**Protein disulfide-isomerase (ERp60) in Drosophila melanogaster [Q3YMU0]**

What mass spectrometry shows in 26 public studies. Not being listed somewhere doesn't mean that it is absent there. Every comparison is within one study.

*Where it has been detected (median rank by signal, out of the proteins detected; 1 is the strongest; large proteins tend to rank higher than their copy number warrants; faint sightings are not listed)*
* S2 cells [#8 of 1400 (1 study)]
* S2 cells (Drosophila melanogaster with Cricket paralysis virus) [#8 of 750 (2 studies)]
* S2R+ cells [#23 of 4200 (1 study)]
* embryo [#16 of 1600 (1 study)]
* testis [#41 of 5700 (1 study)]
* larva [#90 of 5100 (2 studies, 78 to 100)]
* trachea [#41 of 700 (1 study)]
* prepupa [#130 of 6900 (1 study)]
* male accessory gland [#82 of 1500 (1 study)]
* flight muscle [#110 of 2200 (1 study)]
* midgut [#89 of 1400 (3 studies, 70 to 130)]
* whole body [#170 of 3100 (3 studies, 170 to 260)]
* head [#240 of 5300 (3 studies, 220 to 570)]
* female reproductive tract [#180 of 1700 (1 study)]

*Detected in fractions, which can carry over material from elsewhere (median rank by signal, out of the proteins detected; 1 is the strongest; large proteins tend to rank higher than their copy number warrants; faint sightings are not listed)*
* S2 cells, lipid droplets [#11 of 4100 (1 study)]
* L2-4 cells, soluble nuclear extract [#17 of 3800 (1 study)]
* L2-4 cells, membranes [#22 of 3900 (1 study)]
* L2-4 cells, chromatin [#23 of 3400 (1 study)]
* L2-4 cells, cytoplasm [#79 of 3300 (1 study)]
* L2-4 cells, final pellet [#160 of 3300 (1 study)]
* brain, mitochondria [#130 of 2000 (1 study)]
* Kc167 cells, nucleus [#480 of 3600 (1 study)]
* embryo, nuclear matrix [#380 of 1300 (1 study)]

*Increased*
* dissected guts of adult female Drosophila melanogaster | P. entomophila infection (16 h) vs uninfected | 1.8× (n=5)
* indirect flight muscles of adult Drosophila melanogaster | salm knockdown vs wild type | 2.6× (n=2)

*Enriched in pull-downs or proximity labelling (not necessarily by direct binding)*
* NeutrAvidin pull-downs of biotinylated proteins from fat body of Drosophila melanogaster larvae 6 h after wing imaginal disc ablation | Golgi Mgat2-TurboID vs cytosolic V5-TurboID labeling | 500× (n=3)
* NeutrAvidin pull-downs of biotinylated proteins from fat body of Drosophila melanogaster larvae 6 h after wing imaginal disc ablation | ER BirA*G3-ER vs cytosolic V5-TurboID labeling | 130× (n=3)
* NeutrAvidin pull-downs of biotinylated proteins from fat body of Drosophila melanogaster larvae 6 h after wing imaginal disc ablation | Golgi Mgat2-TurboID vs lacZ without TurboID | 140× (n=3)
* NeutrAvidin pull-downs of biotinylated proteins from fat body of Drosophila melanogaster larvae 0 h after wing imaginal disc ablation | Golgi Mgat2-TurboID vs cytosolic V5-TurboID labeling | 1200× (n=3); this study has 4 more such comparisons
* biotinylated proteins pulled down from larval hemolymph of Drosophila melanogaster expressing a biotin ligase in the fat body | Golgi Mgat2-TurboID vs cytosolic V5-TurboID | 3.4× (n=3)
* biotinylated proteins pulled down from larval hemolymph of Drosophila melanogaster expressing a biotin ligase in the fat body | Golgi Mgat2-TurboID vs lacZ control without TurboID | 73× (n=3)
* biotinylated proteins pulled down from larval hemolymph of Drosophila melanogaster expressing a biotin ligase in the fat body | ER BirA*G3-ER vs lacZ control without TurboID | 59× (n=3)
* streptavidin pull-downs of biotinylated proteins from Drosophila S2 cells | dSTING-MiniTurbo pull-down vs EGFP control | 6.3× (n=6)

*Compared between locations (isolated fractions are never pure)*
* Drosophila melanogaster | jump muscle vs flight muscle | 2.6× higher (n=2)